**PA1746 Macro domain-containing protein in Pseudomonas aeruginosa**

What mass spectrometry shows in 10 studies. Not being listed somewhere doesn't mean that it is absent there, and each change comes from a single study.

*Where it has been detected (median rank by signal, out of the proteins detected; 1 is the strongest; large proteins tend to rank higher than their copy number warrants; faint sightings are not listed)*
- intracellular in epithelial cells (Pseudomonas aeruginosa with Homo sapiens)  rank 480 of 4200 (1 study)
- cultured cells  rank 700 of 2800 (9 studies, middle half 500 to 890)
- cultured cells (Pseudomonas aeruginosa with Pseudomonas phage phiKZ)  rank 1600 of 3300 (1 study)

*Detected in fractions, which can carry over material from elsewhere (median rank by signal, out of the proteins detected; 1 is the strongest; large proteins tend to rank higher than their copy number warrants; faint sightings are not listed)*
- cultured cells, soluble fraction  rank 320 of 2200 (1 study)

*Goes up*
- Pseudomonas aeruginosa clinical isolate LESB58 grown in cation-adjusted Mueller-Hinton broth | hydrogen peroxide (2 h) vs untreated 2 h control | 1.8× (n=4)

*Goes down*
- Pseudomonas aeruginosa clinical isolate LESB58 grown in cation-adjusted Mueller-Hinton broth | piperacillin (4 h) vs untreated 4 h control | 1.7× (n=4)

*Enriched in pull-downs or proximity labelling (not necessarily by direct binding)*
- streptavidin enrichments of D3 probe-labelled proteins from Pseudomonas aeruginosa PAO1 cells | 50 µM D3 probe enrichment vs DMSO | 2.5× (n=4)